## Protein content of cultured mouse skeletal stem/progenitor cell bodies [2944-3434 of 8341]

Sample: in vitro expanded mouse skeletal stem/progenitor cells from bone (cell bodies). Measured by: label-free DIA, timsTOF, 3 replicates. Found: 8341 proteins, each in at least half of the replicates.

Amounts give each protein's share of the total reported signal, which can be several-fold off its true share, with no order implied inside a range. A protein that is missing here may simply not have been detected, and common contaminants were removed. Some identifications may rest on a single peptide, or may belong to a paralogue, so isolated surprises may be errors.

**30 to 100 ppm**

| Gene | Protein |
| --- | --- |
| Abcb1b | ATP-dependent translocase ABCB1 |
| Abcb6 | ATP-binding cassette sub-family B member 6 |
| Abraxas2 | BRISC complex subunit Abraxas 2 |
| Acin1 | Apoptotic chromatin condensation inducer in the nucleus |
| Acsl3 | Fatty acid CoA ligase Acsl3 |
| Acy1 | Aminoacylase-1 |
| Adar | Double-stranded RNA-specific adenosine deaminase |
| Afdn | Afadin |
| Agpat1 | 1-acyl-sn-glycerol-3-phosphate acyltransferase alpha |
| Akap1 | A-kinase anchor protein 1, mitochondrial |
| Akap10 | A-kinase anchor protein 10, mitochondrial |
| Akap9 | A-kinase anchor protein 9 |
| Akr1c18 | Aldo-keto reductase family 1 member C18 |
| Aldh4a1 | Delta-1-pyrroline-5-carboxylate dehydrogenase, mitochondrial |
| Angptl2 | Angiopoietin-related protein 2 |
| Ankrd17 | Ankyrin repeat domain-containing protein 17 |
| Ankrd44 | Serine/threonine-protein phosphatase 6 regulatory ankyrin repeat subunit B |
| Aph1a | Gamma-secretase subunit APH-1A |
| Appl1 | DCC-interacting protein 13-alpha |
| Arfgef2 | Brefeldin A-inhibited guanine nucleotide-exchange protein 2 |
| Arfip2 | Arfaptin-2 |
| Arhgap18 | Rho GTPase-activating protein 18 |
| Arhgap25 | Rho GTPase-activating protein 25 |
| Arhgef17 | Rho guanine nucleotide exchange factor 17 |
| Arhgef40 | Rho guanine nucleotide exchange factor 40 |
| Armc8 | Armadillo repeat-containing protein 8 |
| Arpc1a | Actin-related protein 2/3 complex subunit 1A |
| Arpin | Arpin |
| Aspscr1 | Tether containing UBX domain for GLUT4 |
| Atl2 | Atlastin-2 |
| Atp7a | Copper-transporting ATPase 1 |
| Atp8a1 | Phospholipid-transporting ATPase IA |
| Atrx | Transcriptional regulator ATRX |
| Atxn3 | Ataxin-3 |
| Atxn7l3b | Ataxin-7-like protein 3B |
| B3galnt1 | UDP-GalNAc:beta-1,3-N-acetylgalactosaminyltransferase 1 |
| B3glct | Beta-1,3-glucosyltransferase |
| B4galt1 | Beta-1,4-galactosyltransferase 1 |
| Bacc1 | BPTF-associated chromatin complex component 1 |
| Bcl2l13 | Bcl-2-like protein 13 |
| Bcl7b | B-cell CLL/lymphoma 7 protein family member B |
| Bloc1s1 | Biogenesis of lysosome-related organelles complex 1 subunit 1 |
| Bop1 | Ribosome biogenesis protein BOP1 |
| Bpgm | Bisphosphoglycerate mutase |
| C1qa | Complement C1q subcomponent subunit A |
| Camk1 | Calcium/calmodulin-dependent protein kinase type 1 |
| Capn10 | Calpain-10 |
| Cbl | E3 ubiquitin-protein ligase CBL |
| Cc2d1a | Coiled-coil and C2 domain-containing protein 1A |
| Ccdc124 | Coiled-coil domain-containing protein 124 |
| Ccdc97 | Coiled-coil domain-containing protein 97 |
| Ccl5 | C-C motif chemokine 5 |
| Ccm2 | Cerebral cavernous malformations protein 2 homolog |
| Cd72 | B-cell differentiation antigen CD72 |
| Cdh11 | Cadherin-11 |
| Cdh2 | Cadherin-2 |
| Cep170 | Centrosomal protein of 170 kDa |
| Cggbp1 | CGG triplet repeat-binding protein 1 |
| Chchd5 | Coiled-coil-helix-coiled-coil-helix domain-containing protein 5 |
| Chchd6 | MICOS complex subunit Mic25 |
| Chd5 | Chromodomain-helicase-DNA-binding protein 5 |
| Ciao1 | Probable cytosolic iron-sulfur protein assembly protein CIAO1 |
| Cic | Protein capicua homolog |
| Cirbp | Cold-inducible RNA-binding protein |
| Clec10a | C-type lectin domain family 10 member A |
| Clec4a | C-type lectin domain family 4 member A |
| Clip2 | CAP-Gly domain-containing linker protein 2 |
| Cog3 | Conserved oligomeric Golgi complex subunit 3 |
| Cog4 | Conserved oligomeric Golgi complex subunit 4 |
| Commd5 | COMM domain-containing protein 5 |
| Commd6 | COMM domain-containing protein 6 |
| Cox7a2l | Cytochrome c oxidase subunit 7A2-like, mitochondrial |
| Cpped1 | Serine/threonine-protein phosphatase CPPED1 |
| Cpsf2 | Cleavage and polyadenylation specificity factor subunit 2 |
| Crat | Carnitine O-acetyltransferase |
| Csad | Cysteine sulfinic acid decarboxylase |
| Csnk1d | Casein kinase I isoform delta |
| Csnk2a1 | Casein kinase II subunit alpha |
| Csnk2b | Casein kinase II subunit beta |
| Ctbs | Di-N-acetylchitobiase |
| Ctps2 | CTP synthase 2 |
| Ctr9 | RNA polymerase-associated protein CTR9 homolog |
| Cul5 | Cullin-5 |
| Cyp4f3 | Cytochrome P450 4F3 |
| Dcaf8 | DDB1- and CUL4-associated factor 8 |
| Dcun1d1 | DCN1-like protein 1 |
| Dda1 | DET1- and DDB1-associated protein 1 |
| Ddhd2 | Triacylglycerol hydrolase DDHD2 |
| Ddx47 | Probable ATP-dependent RNA helicase DDX47 |
| Dennd4c | DENN domain-containing protein 4C |
| Denr | Density-regulated protein |
| Dhdh | Trans-1,2-dihydrobenzene-1,2-diol dehydrogenase |
| Dhrs7b | Dehydrogenase/reductase SDR family member 7B |
| Dkk3 | Dickkopf-related protein 3 |
| Dmpk | Myotonin-protein kinase |
| Dnah12 | Dynein axonemal heavy chain 12 |
| Dnph1 | 5-hydroxymethyl-dUMP N-hydrolase |
| Dock5 | Dedicator of cytokinesis protein 5 |
| Dok1 | Docking protein 1 |
| Dym | Dymeclin |
| Dynll2 | Dynein light chain 2, cytoplasmic |
| Dynlt3 | Dynein light chain Tctex-type 3 |
| Dyrk1a | Dual specificity tyrosine-phosphorylation-regulated kinase 1A |
| Ear2 | Eosinophil cationic protein 2 |
| Ecsit | Evolutionarily conserved signaling intermediate in Toll pathway, mitochondrial |
| Eef1akmt4-Ece2/Eef1akmt4 | EEF1AKMT4-ECE2 readthrough transcript protein |
| Eif1ax | Eukaryotic translation initiation factor 1A, X-chromosomal |
| Eif4b | Eukaryotic translation initiation factor 4B |
| Elp2 | Elongator complex protein 2 |
| Emc7 | Endoplasmic reticulum membrane protein complex subunit 7 |
| Eng | Endoglin |
| Exoc5 | Exocyst complex component 5 |
| Exosc1 | Exosome complex component CSL4 |
| Exosc10 | Exosome complex component 10 |
| Exosc7 | Exosome complex exonuclease RRP42 |
| F3 | Tissue factor |
| Fam20b | Glycosaminoglycan xylosylkinase |
| Fam91a1 | Protein FAM91A1 |
| Fam98a | Protein FAM98A |
| Fat4 | Protocadherin Fat 4 |
| Fbln1 | Fibulin-1 |
| Fbxl17 | F-box/LRR-repeat protein 17 |
| Fcgr4 | Low affinity immunoglobulin gamma Fc region receptor III-A |
| Fdxr | NADPH:adrenodoxin oxidoreductase, mitochondrial |
| Fer | Tyrosine-protein kinase Fer |
| Fgd3 | FYVE, RhoGEF and PH domain-containing protein 3 |
| Filip1l | Filamin A-interacting protein 1-like |
| Fip1l1 | Pre-mRNA 3'-end-processing factor FIP1 |
| Fmr1 | Fragile X messenger ribonucleoprotein 1 |
| Fndc3a | Fibronectin type-III domain-containing protein 3A |
| Fut8 | Alpha-(1,6)-fucosyltransferase |
| Fzd7 | Frizzled-7 |
| Gale | UDP-glucose 4-epimerase |
| Gas2l1 | GAS2-like protein 1 |
| Gatad2b | Transcriptional repressor p66-beta |
| Gbp4 | Guanylate-binding protein 4 |
| Gbp5 | Guanylate-binding protein 5 |
| Gdpd1 | Lysophospholipase D GDPD1 |
| Get4 | Golgi to ER traffic protein 4 homolog |
| Gfpt2 | Glutamine--fructose-6-phosphate aminotransferase [isomerizing] 2 |
| Ggct | Gamma-glutamylcyclotransferase |
| Ggh | Gamma-glutamyl hydrolase |
| Ggt5 | Glutathione hydrolase 5 proenzyme |
| Gipc1 | PDZ domain-containing protein GIPC1 |
| Gmds | GDP-mannose 4,6 dehydratase |
| Gnb4 | Guanine nucleotide-binding protein subunit beta-4 |
| Gnpat | Dihydroxyacetone phosphate acyltransferase |
| Golga5 | Golgin subfamily A member 5 |
| Golt1b | Vesicle transport protein GOT1B |
| Gopc | Golgi-associated PDZ and coiled-coil motif-containing protein |
| Gosr2 | Golgi SNAP receptor complex member 2 |
| Gp1bb | Platelet glycoprotein Ib beta chain |
| Gpalpp1 | GPALPP motifs-containing protein 1 |
| Gphn | Gephyrin |
| Gpr107 | Protein GPR107 |
| Grcc10 | Protein C10 |
| Gsk3b | Glycogen synthase kinase-3 beta |
| Gskip | GSK3B-interacting protein |
| Gstt1 | Glutathione S-transferase theta-1 |
| Gstt3 | Glutathione S-transferase theta-3 |
| Gtdc1 | tRNA-queuosine alpha-mannosyltransferase |
| Gtf2b | Transcription initiation factor IIB |
| Gtpbp1 | GTP-binding protein 1 |
| Hectd3 | E3 ubiquitin-protein ligase HECTD3 |
| Hells | Lymphocyte-specific helicase |
| Herc6 | E3 ISG15--protein ligase Herc6 |
| Hexim1 | Protein HEXIM1 |
| Hmga2 | High mobility group protein HMGI-C |
| Hook3 | Protein Hook homolog 3 |
| Hras | GTPase HRas |
| Hspbp1 | Hsp70-binding protein 1 |
| Htatsf1 | 17S U2 SnRNP complex component HTATSF1 |
| Hydin | Hydrocephalus-inducing protein |
| Idua | Alpha-L-iduronidase |
| Ifi30 | Gamma-interferon-inducible lysosomal thiol reductase |
| Ifitm2 | Interferon-induced transmembrane protein 2 |
| Ik | Protein Red |
| Il3ra | Interleukin-3 receptor subunit alpha |
| Iqsec1 | IQ motif and SEC7 domain-containing protein 1 |
| Itpr2 | Inositol 1,4,5-trisphosphate-gated calcium channel ITPR2 |
| Itpr3 | Inositol 1,4,5-trisphosphate-gated calcium channel ITPR3 |
| Jup | Junction plakoglobin |
| Kcnab2 | Voltage-gated potassium channel subunit beta-2 |
| Kdm5b | Lysine-specific demethylase 5B |
| Kif3a | Kinesin-like protein KIF3A |
| Lamc1 | Laminin subunit gamma-1 |
| Lancl1 | Glutathione S-transferase LANCL1 |
| Larp7 | La-related protein 7 |
| Lemd3 | Inner nuclear membrane protein Man1 |
| Lman2l | VIP36-like protein |
| Lmcd1 | LIM and cysteine-rich domains protein 1 |
| Loxl3 | Lysyl oxidase homolog 3 |
| Lpxn | Leupaxin |
| Lrch4 | Leucine-rich repeat and calponin homology domain-containing protein 4 |
| Lrrc40 | Leucine-rich repeat-containing protein 40 |
| Lrrc57 | Leucine-rich repeat-containing protein 57 |
| Lrrc8d | Volume-regulated anion channel subunit LRRC8D |
| Lsg1 | Large subunit GTPase 1 homolog |
| Lsm6 | U6 snRNA-associated Sm-like protein LSm6 |
| Lsm8 | U6 snRNA-associated Sm-like protein LSm8 |
| Luc7l | Putative RNA-binding protein Luc7-like 1 |
| Ly6a | Lymphocyte antigen 6A-2/6E-1 |
| Lyrm4 | LYR motif-containing protein 4 |
| Mad2l1 | Mitotic spindle assembly checkpoint protein MAD2A |
| Man1a1 | Mannosyl-oligosaccharide 1,2-alpha-mannosidase IA |
| Mapk9 | Mitogen-activated protein kinase 9 |
| Mark2 | Serine/threonine-protein kinase MARK2 |
| Mcl1 | Induced myeloid leukemia cell differentiation protein Mcl-1 homolog |
| Metap2 | Methionine aminopeptidase 2 |
| Mgat5 | Alpha-1,6-mannosylglycoprotein 6-beta-N-acetylglucosaminyltransferase A |
| Micos13 | MICOS complex subunit MIC13 |
| Micu2 | Calcium uptake protein 2, mitochondrial |
| Mid1 | E3 ubiquitin-protein ligase Midline-1 |
| Mien1 | Migration and invasion enhancer 1 |
| Mmd | Monocyte to macrophage differentiation factor |
| Mob2 | MOB kinase activator 2 |
| Mpst | 3-mercaptopyruvate sulfurtransferase |
| Mrpl11 | Large ribosomal subunit protein uL11m |
| Mrpl27 | Large ribosomal subunit protein bL27m |
| Mrpl41 | Large ribosomal subunit protein mL41 |
| Mrpl47 | Large ribosomal subunit protein uL29m |
| Mrpl58 | Large ribosomal subunit protein mL62 |
| Mrps15 | Small ribosomal subunit protein uS15m |
| Mrps17 | Small ribosomal subunit protein uS17m |
| Msmo1 | Methylsterol monooxygenase 1 |
| Msra | Mitochondrial peptide methionine sulfoxide reductase |
| Mta3 | Metastasis-associated protein MTA3 |
| Mtco1 | Cytochrome c oxidase subunit 1 |
| Mtif2 | Translation initiation factor IF-2, mitochondrial |
| Mtmr3 | Phosphatidylinositol-3,5-bisphosphate 3-phosphatase MTMR3 |
| Myo7a | Unconventional myosin-VIIa |
| Nab2 | NGFI-A-binding protein 2 |
| Nat2 | Arylamine N-acetyltransferase 2 |
| Ncdn | Neurochondrin |
| Nek9 | Serine/threonine-protein kinase Nek9 |
| Nelfa | Negative elongation factor A |
| Nfatc1 | Nuclear factor of activated T-cells, cytoplasmic 1 |
| Nfix | Nuclear factor 1 X-type |
| Nif3l1 | NIF3-like protein 1 |
| Nifk | MKI67 FHA domain-interacting nucleolar phosphoprotein |
| Nisch | Nischarin |
| Nle1 | Notchless protein homolog 1 |
| Nmd3 | 60S ribosomal export protein NMD3 |
| Nmral1 | NmrA-like family domain-containing protein 1 |
| Nob1 | RNA-binding protein NOB1 |
| Noc2l | Nucleolar complex protein 2 homolog |
| Nqo2 | Ribosyldihydronicotinamide dehydrogenase [quinone] |
| Nrp1 | Neuropilin-1 |
| Nrp2 | Neuropilin-2 |
| Nt5e | 5'-nucleotidase |
| Ntmt1 | N-terminal Xaa-Pro-Lys N-methyltransferase 1 |
| Nudt16 | U8 snoRNA-decapping enzyme |
| Nudt3 | Diphosphoinositol polyphosphate phosphohydrolase 1 |
| Nudt4 | Diphosphoinositol polyphosphate phosphohydrolase 2 |
| Numb | Protein numb homolog |
| Nup133 | Nuclear pore complex protein Nup133 |
| Nup37 | Nucleoporin Nup37 |
| Nup43 | Nucleoporin Nup43 |
| Nup50 | Nuclear pore complex protein Nup50 |
| Nup58 | Nucleoporin p58/p45 |
| Oga | Protein O-GlcNAcase |
| Opa1 | Dynamin-like GTPase OPA1, mitochondrial |
| Otulinl | Inactive ubiquitin thioesterase OTULINL |
| Oxr1 | Oxidation resistance protein 1 |
| P3h4 | Endoplasmic reticulum protein SC65 |
| Paf1 | RNA polymerase II-associated factor 1 homolog |
| Paox | Peroxisomal N(1)-acetyl-spermine/spermidine oxidase |
| Parvb | Beta-parvin |
| Pawr | PRKC apoptosis WT1 regulator protein |
| Pcid2 | PCI domain-containing protein 2 |
| Pcyt1a | Choline-phosphate cytidylyltransferase A |
| Pex5 | Peroxisomal targeting signal 1 receptor |
| Pfas | Phosphoribosylformylglycinamidine synthase |
| Pfn3 | Profilin-3 |
| Phospho2 | Pyridoxal phosphate phosphatase PHOSPHO2 |
| Pik3c2a | Phosphatidylinositol 4-phosphate 3-kinase C2 domain-containing subunit alpha |
| Pik3r1 | Phosphatidylinositol 3-kinase regulatory subunit alpha |
| Pip5k1a | Phosphatidylinositol 4-phosphate 5-kinase type-1 alpha |
| Pitpnc1 | Cytoplasmic phosphatidylinositol transfer protein 1 |
| Pkd2 | Polycystin-2 |
| Pklr | Pyruvate kinase PKLR |
| Pkn2 | Serine/threonine-protein kinase N2 |
| Plbd1 | Phospholipase B-like 1 |
| Plekha2 | Pleckstrin homology domain-containing family A member 2 |
| Plekhf1 | Pleckstrin homology domain-containing family F member 1 |
| Pltp | Phospholipid transfer protein |
| Plxdc2 | Plexin domain-containing protein 2 |
| Pnkp | Bifunctional polynucleotide phosphatase/kinase |
| Pnn | Pinin |
| Pno1 | RNA-binding protein PNO1 |
| Poldip3 | Polymerase delta-interacting protein 3 |
| Polr3c | DNA-directed RNA polymerase III subunit RPC3 |
| Ppa2 | Inorganic pyrophosphatase 2, mitochondrial |
| Ppcdc | Phosphopantothenoylcysteine decarboxylase |
| Ppfibp1 | Liprin-beta-1 |
| Ppil2 | RING-type E3 ubiquitin-protein ligase PPIL2 |
| Ppm1b | Protein phosphatase 1B |
| Ppm1h | Protein phosphatase 1H |
| Ppme1 | Protein phosphatase methylesterase 1 |
| Ppp1r12c | Protein phosphatase 1 regulatory subunit 12C |
| Ppp1r21 | Protein phosphatase 1 regulatory subunit 21 |
| Ppp3cb | Serine/threonine-protein phosphatase 2B catalytic subunit beta isoform |
| Ppp6r3 | Serine/threonine-protein phosphatase 6 regulatory subunit 3 |
| Prg2 | Bone marrow proteoglycan |
| Prkg2 | cGMP-dependent protein kinase 2 |
| Procr | Endothelial protein C receptor |
| Prpf4 | U4/U6 small nuclear ribonucleoprotein Prp4 |
| Prps2 | Ribose-phosphate pyrophosphokinase 2 |
| Prpsap2 | Phosphoribosyl pyrophosphate synthase-associated protein 2 |
| Prune1 | Exopolyphosphatase PRUNE1 |
| Psma2 | Proteasome subunit alpha type-2 |
| Psmb6 | Proteasome subunit beta type-6 |
| Psme4 | Proteasome activator complex subunit 4 |
| Ptges2 | Prostaglandin E synthase 2 |
| Ptk2 | Focal adhesion kinase 1 |
| Purb | Transcriptional regulator protein Pur-beta |
| Pvalb | Parvalbumin alpha |
| Pym1 | Partner of Y14 and mago |
| Qtrt1 | Queuine tRNA-ribosyltransferase catalytic subunit 1 |
| Rab23 | Ras-related protein Rab-23 |
| Rab3gap1 | Rab3 GTPase-activating protein catalytic subunit |
| Ranbp3 | Ran-binding protein 3 |
| Ranbp9 | Ran-binding protein 9 |
| Rars2 | Probable arginine--tRNA ligase, mitochondrial |
| Rbfox2 | RNA binding protein fox-1 homolog 2 |
| Rbm17 | Splicing factor 45 |
| Rbm7 | RNA-binding protein 7 |
| Rcc1 | Regulator of chromosome condensation |
| Rft1 | Man(5)GlcNAc(2)-PP-dolichol translocation protein RFT1 |
| Ripk2 | Receptor-interacting serine/threonine-protein kinase 2 |
| Rnaset2a/Rnaset2b | Ribonuclease T2-A |
| Rnf126 | E3 ubiquitin-protein ligase RNF126 |
| Rnf34 | E3 ubiquitin-protein ligase RNF34 |
| Rpa1 | Replication protein A 70 kDa DNA-binding subunit |
| Rpa3 | Replication protein A 14 kDa subunit |
| Rpl22l1 | Ribosomal protein eL22-like 1 |
| Rpl34 | Large ribosomal subunit protein eL34 |
| Rpl7l1 | Large ribosomal subunit protein uL30-like 1 |
| Rps6ka5 | Ribosomal protein S6 kinase alpha-5 |
| Rrp9 | U3 small nucleolar RNA-interacting protein 2 |
| Rwdd1 | RWD domain-containing protein 1 |
| Rwdd4 | RWD domain-containing protein 4 |
| Scamp1 | Secretory carrier-associated membrane protein 1 |
| Scarb1 | Scavenger receptor class B member 1 |
| Scfd1 | Sec1 family domain-containing protein 1 |
| Sdc1 | Syndecan-1 |
| Sdhaf2 | Succinate dehydrogenase assembly factor 2, mitochondrial |
| Sephs2 | Selenide, water dikinase 2 |
| Septin10 | Septin-10 |
| Serpinb1a | Leukocyte elastase inhibitor A |
| Serpinb8 | Serpin B8 |
| Serpine1 | Plasminogen activator inhibitor 1 |
| Sh3pxd2b | SH3 and PX domain-containing protein 2B |
| Shmt1 | Serine hydroxymethyltransferase, cytosolic |
| Slc12a6 | Solute carrier family 12 member 6 |
| Slc25a17 | Peroxisomal membrane protein PMP34 |
| Slc2a3 | Solute carrier family 2, facilitated glucose transporter member 3 |
| Slc38a7 | Sodium-coupled neutral amino acid transporter 7 |
| Slc41a3 | Solute carrier family 41 member 3 |
| Slc43a2 | Large neutral amino acids transporter small subunit 4 |
| Slc4a2 | Anion exchange protein 2 |
| Slc7a11 | Cystine/glutamate transporter |
| Slc9a1 | Sodium/hydrogen exchanger 1 |
| Smad2 | Mothers against decapentaplegic homolog 2 |
| Smc4 | Structural maintenance of chromosomes protein 4 |
| Smim8 | Small integral membrane protein 8 |
| Snapin | SNARE-associated protein Snapin |
| Snf8 | Vacuolar-sorting protein SNF8 |
| Snrpc | U1 small nuclear ribonucleoprotein C |
| Snrpf | Small nuclear ribonucleoprotein F |
| Snx12 | Sorting nexin-12 |
| Snx15 | Sorting nexin-15 |
| Snx8 | Sorting nexin-8 |
| Sp100 | Nuclear autoantigen Sp-100 |
| Sp110 | Sp110 nuclear body protein |
| Spart | Spartin |
| Spats2 | Spermatogenesis-associated serine-rich protein 2 |
| Spg21 | Maspardin |
| Spns1 | Protein spinster homolog 1 |
| Spta1 | Spectrin alpha chain, erythrocytic 1 |
| Sptb | Spectrin beta chain, erythrocytic |
| Sra1 | Steroid receptor RNA activator 1 |
| Sri | Sorcin |
| Srp19 | Signal recognition particle 19 kDa protein |
| Srsf10 | Serine/arginine-rich splicing factor 10 |
| Stambp | STAM-binding protein |
| Stard3 | StAR-related lipid transfer protein 3 |
| Sting1 | Stimulator of interferon genes protein |
| Stx18 | Syntaxin-18 |
| Stxbp1 | Syntaxin-binding protein 1 |
| Sumo1 | Small ubiquitin-related modifier 1 |
| Syap1 | Synapse-associated protein 1 |
| Taco1 | Translational activator of cytochrome c oxidase 1 |
| Taok1 | Serine/threonine-protein kinase TAO1 |
| Tapt1 | Transmembrane anterior posterior transformation protein 1 |
| Tax1bp3 | Tax1-binding protein 3 |
| Tbc1d10b | TBC1 domain family member 10B |
| Tbc1d13 | TBC1 domain family member 13 |
| Tdg | G/T mismatch-specific thymine DNA glycosylase |
| Tep1 | Telomerase protein component 1 |
| Tex264 | Testis-expressed protein 264 homolog |
| Timm10b | Mitochondrial import inner membrane translocase subunit Tim10 B |
| Timm8b | Mitochondrial import inner membrane translocase subunit Tim8 B |
| Tjp1 | Tight junction protein 1 |
| Tk1 | Thymidine kinase, cytosolic |
| Tlr9 | Toll-like receptor 9 |
| Tmem11 | Transmembrane protein 11, mitochondrial |
| Tmem168 | Transmembrane protein 168 |
| Tmem18 | Transmembrane protein 18 |
| Tmem19 | Transmembrane protein 19 |
| Tmem237 | Transmembrane protein 237 |
| Tmlhe | Trimethyllysine dioxygenase, mitochondrial |
| Tnfaip2 | Tumor necrosis factor alpha-induced protein 2 |
| Tom1l2 | TOM1-like protein 2 |
| Tomm5 | Mitochondrial import receptor subunit TOM5 homolog |
| Tp53rkb | EKC/KEOPS complex subunit Tp53rkb |
| Tpbg | Trophoblast glycoprotein |
| Traf2 | TNF receptor-associated factor 2 |
| Trappc6b | Trafficking protein particle complex subunit 6B |
| Trappc9 | Trafficking protein particle complex subunit 9 |
| Trim25 | E3 ubiquitin/ISG15 ligase TRIM25 |
| Trim32 | E3 ubiquitin-protein ligase TRIM32 |
| Triobp | TRIO and F-actin-binding protein |
| Trip12 | E3 ubiquitin-protein ligase TRIP12 |
| Trmt10c | tRNA methyltransferase 10 homolog C |
| Trmt112 | Multifunctional methyltransferase subunit TRM112-like protein |
| Trmt2a | tRNA (uracil-5-)-methyltransferase homolog A |
| Trnt1 | CCA tRNA nucleotidyltransferase 1, mitochondrial |
| Ttc21b | Tetratricopeptide repeat protein 21B |
| Ttc39c | Tetratricopeptide repeat protein 39C |
| Tti1 | TELO2-interacting protein 1 homolog |
| Txnl4a | Thioredoxin-like protein 4A |
| Ubac2 | Ubiquitin-associated domain-containing protein 2 |
| Ube2f | NEDD8-conjugating enzyme UBE2F |
| Ube2o | (E3-independent) E2 ubiquitin-conjugating enzyme UBE2O |
| Ube2r2 | Ubiquitin-conjugating enzyme E2 R2 |
| Ube3c | Ubiquitin-protein ligase E3C |
| Ubl3 | Ubiquitin-like protein 3 |
| Ubl4a | Ubiquitin-like protein 4A |
| Ubr2 | E3 ubiquitin-protein ligase UBR2 |
| Ubtd2 | Ubiquitin domain-containing protein 2 |
| Ubxn1 | UBX domain-containing protein 1 |
| Ubxn4 | UBX domain-containing protein 4 |
| Unc45a | Protein unc-45 homolog A |
| Urod | Uroporphyrinogen decarboxylase |
| Usp48 | Ubiquitin carboxyl-terminal hydrolase 48 |
| Vav3 | Guanine nucleotide exchange factor VAV3 |
| Vps11 | Vacuolar protein sorting-associated protein 11 homolog |
| Vps16 | Vacuolar protein sorting-associated protein 16 homolog |
| Vps37b | Vacuolar protein sorting-associated protein 37B |
| Vsir | V-type immunoglobulin domain-containing suppressor of T-cell activation |
| Vta1 | Vacuolar protein sorting-associated protein VTA1 homolog |
| Washc2 | WASH complex subunit 2 |
| Wdr48 | WD repeat-containing protein 48 |
| Xrn1 | 5'-3' exoribonuclease 1 |
| Ybx3 | Y-box-binding protein 3 |
| Zbp1 | Z-DNA-binding protein 1 |
| Zbtb8os | Protein archease |
| Zc3h15 | Zinc finger CCCH domain-containing protein 15 |
| Zdhhc21 | Palmitoyltransferase ZDHHC21 |
| Zfpl1 | Zinc finger protein-like 1 |
| Znfx1 | NFX1-type zinc finger-containing protein 1 |
| Zng1 | Zinc-regulated GTPase metalloprotein activator 1 |
| Znhit6 | Box C/D snoRNA protein 1 |

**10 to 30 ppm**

| Gene | Name |
| --- | --- |
| Adgre5 | Adhesion G protein-coupled receptor E5 |
| Afg3l1 | Mitochondrial inner membrane m-AAA protease component AFG3L1 |
| Alcam | CD166 antigen |
| Alox12 | Polyunsaturated fatty acid lipoxygenase ALOX12 |
| Ate1 | Arginyl-tRNA--protein transferase 1 |
| Ccar2 | Cell cycle and apoptosis regulator protein 2 |
| Ccdc9 | Coiled-coil domain-containing protein 9 |
| Cep83 | Centrosomal protein of 83 kDa |
| Dhrs13 | Dehydrogenase/reductase SDR family member 13 |
| Glmp | Glycosylated lysosomal membrane protein |
| Gp1ba | Platelet glycoprotein Ib alpha chain |
| H2-Ab1 | H-2 class II histocompatibility antigen, A beta chain |
| Huwe1 | E3 ubiquitin-protein ligase HUWE1 |
| Mrpl16 | Large ribosomal subunit protein uL16m |
| Nectin2 | Nectin-2 |
| Nphp3 | Nephrocystin-3 |
| Ptgfrn | Prostaglandin F2 receptor negative regulator |
| Riox2 | Ribosomal oxygenase 2 |
| Rps19bp1 | Active regulator of SIRT1 |
| Rps6ka1 | Ribosomal protein S6 kinase alpha-1 |
| Scrn3 | Secernin-3 |
| Senp7 | Sentrin-specific protease 7 |
| Slc27a1 | Long-chain fatty acid transport protein 1 |
| Sms | Spermine synthase |
| Stim2 | Stromal interaction molecule 2 |
| Txndc9 | Thioredoxin domain-containing protein 9 |
| Vps4a | Vacuolar protein sorting-associated protein 4A |